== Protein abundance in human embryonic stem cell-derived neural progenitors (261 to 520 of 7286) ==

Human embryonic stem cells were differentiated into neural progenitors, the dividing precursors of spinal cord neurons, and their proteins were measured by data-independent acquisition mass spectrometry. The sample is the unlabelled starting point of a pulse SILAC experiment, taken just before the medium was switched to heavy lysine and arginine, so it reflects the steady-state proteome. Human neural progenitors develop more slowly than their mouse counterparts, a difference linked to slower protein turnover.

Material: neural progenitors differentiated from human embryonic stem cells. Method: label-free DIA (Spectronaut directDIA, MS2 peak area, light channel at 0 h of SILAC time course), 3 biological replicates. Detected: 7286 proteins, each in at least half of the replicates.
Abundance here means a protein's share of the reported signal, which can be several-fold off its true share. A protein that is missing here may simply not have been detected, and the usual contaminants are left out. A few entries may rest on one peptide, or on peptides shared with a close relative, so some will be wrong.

rank	gene	abundance (ppm)
261	TCP1	710
262	HMGN2	710
263	RPL29	710
264	PAFAH1B3	700
265	RPL3	700
266	PTMS	700
267	PPIB	690
268	PAFAH1B2	690
269	RPS10	680
270	TRIM28	680
271	SHMT2	680
272	MYL12B/MYL12A	670
273	MYH9	670
274	CBX5	670
275	HMGCS1	670
276	U2AF2	670
277	PPA1	670
278	RPS27L	670
279	RAD23B	660
280	EIF4B	650
281	SNRPGP15/SNRPG	650
282	RPN1	650
283	CACNG6	650
284	VDAC2	650
285	LRPPRC	650
286	GNB2	640
287	TUBB6	640
288	UBA1	640
289	ILF3	640
290	SNRPD3	640
291	IGF2BP3	630
292	RANBP1	630
293	SLC25A3	630
294	HMGB1	630
295	VCL	620
296	ERP29	620
297	TPM1	620
298	RALY	610
299	MDH2	610
300	KPNB1	610
301	VDAC1	610
302	RPS20	610
303	PSMA7	610
304	NAP1L1	600
305	ACP1	590
306	HMGB2	590
307	HNRNPF	590
308	RAB11B	590
309	RPL36	590
310	CCT2	580
311	CCT5	580
312	HNRNPAB	580
313	ACLY	580
314	P4HB	570
315	PABPC1	570
316	FLNB	570
317	RCN1	560
318	GMPS	560
319	DPYSL3	560
320	SEPTIN9	560
321	GART	550
322	TALDO1	550
323	PGAM1	550
324	BCAT1	550
325	EWSR1	550
326	APEX1	550
327	CS	550
328	OLA1	550
329	RBM8A	550
330	PRDX3	550
331	SSRP1	550
332	CNDP2	540
333	CLTA	540
334	HNRNPH3	540
335	KHDRBS1	530
336	PRMT5	530
337	NUDC	530
338	DEK	530
339	COX4I1	530
340	RPL9	530
341	EIF2S1	530
342	BZW1	530
343	SF3B2	530
344	PSMB6	520
345	RAC1	520
346	MAT2A	520
347	MT-CO2	520
348	ALDH7A1	510
349	CCT4	510
350	MCM2	510
351	ADH5	510
352	HSPA4	500
353	DHX15	500
354	PRPF19	500
355	CAND1	500
356	RSL1D1	500
357	CTBP2	490
358	BASP1	490
359	MCM6	490
360	TMPO	490
361	PDLIM1	490
362	NME1	490
363	RPL18A	490
364	ENO3	480
365	CCT7	480
366	BUB3	480
367	SARNP	480
368	MSN	480
369	NAP1L4	480
370	PRMT1	480
371	PCBD1	480
372	RPS27	480
373	CALU	470
374	MCM7	470
375	EIF4G1	470
376	SNRPA	470
377	TMED9	470
378	ANXA6	460
379	FDFT1	460
380	U2AF1	460
381	MAPRE1	460
382	DYNC1H1	460
383	JPT2	460
384	UBA2	460
385	RAP1A	460
386	LDHA	460
387	PFN2	460
388	FEN1	460
389	TOP1	450
390	TPM3	450
391	IGF2BP2	450
392	SF3B1	450
393	SH3BGRL3	450
394	MTHFD1	450
395	ATIC	450
396	RBM4	450
397	FH	450
398	YWHAH	450
399	CRMP1	440
400	PSIP1	440
401	EDF1	440
402	ACTN1	440
403	ANXA2	440
404	GOT2	440
405	BSG	440
406	PDIA4	440
407	UBE2D3	440
408	EIF4A3	440
409	PTBP1	440
410	MARCKSL1	440
411	SND1	440
412	ANP32B	430
413	ACTN4	430
414	SSBP1	430
415	TUFM	430
416	PPP2R1A	430
417	PTMA	430
418	ERH	430
419	RAB7A	430
420	MCM4	430
421	RUVBL2	420
422	G3BP2	420
423	CALD1	420
424	CAPZA1	420
425	RCC1	420
426	DDX3X	420
427	GPI	420
428	ELAVL1	420
429	CCT6B	410
430	RB1	410
431	DSTN	410
432	DDX1	410
433	GLRX3	410
434	CTSD	410
435	GTF2I	410
436	HNRNPR	410
437	SNRNP70	410
438	ARF4	410
439	DARS1	410
440	SRP9	400
441	PRPF8	400
442	SF3B3	400
443	PSMA3	400
444	MCM5	400
445	CAPRIN1	400
446	RRM1	400
447	HSPH1	400
448	CAP1	400
449	HDGF	400
450	IARS1	400
451	NUCKS1	400
452	PCK2	400
453	HMGB3	400
454	CLIC4	400
455	DDOST	400
456	EIF3G	400
457	NACA	400
458	PSMB2	390
459	TPT1	390
460	THRAP3	390
461	PRKCSH	390
462	CDC42	390
463	CIRBP	390
464	YBX1	390
465	TMSB15A/TMSB15B	390
466	MRRF	390
467	BZW2	380
468	PRMT8	380
469	TFG	380
470	SNU13	380
471	SERPINH1	380
472	DDX6	380
473	SSB	380
474	CBX3	380
475	NUP205	380
476	PSMB1	380
477	TXNDC17	380
478	PHF6	380
479	PSMA6	380
480	IPO7	380
481	LRRC59	370
482	ARPC4	370
483	MAGOHB	370
484	VAT1	370
485	SRRT	370
486	IMPDH2	370
487	DDB1	370
488	SAP18	370
489	UGDH	360
490	ARL3	360
491	FDPS	360
492	PSMC3	360
493	HP1BP3	360
494	ATP5PO	360
495	RUVBL1	360
496	SUB1	360
497	SRRM2	360
498	RPA1	360
499	COX5B	360
500	MAP1LC3B2/MAP1LC3B	360
501	SLC12A2	360
502	TRA2B	360
503	PSMA2	360
504	APMAP	360
505	HADH	360
506	MAD2L1	350
507	SEPTIN2	350
508	TRIR	350
509	ABCE1	350
510	EIF3E	350
511	RHOC	350
512	PGRMC1	350
513	SUPT16H	350
514	PSMD13	350
515	PSMB5	350
516	SNRPA1	350
517	GLOD4	350
518	HACD3	350
519	FKBP4	340
520	RPL37A	340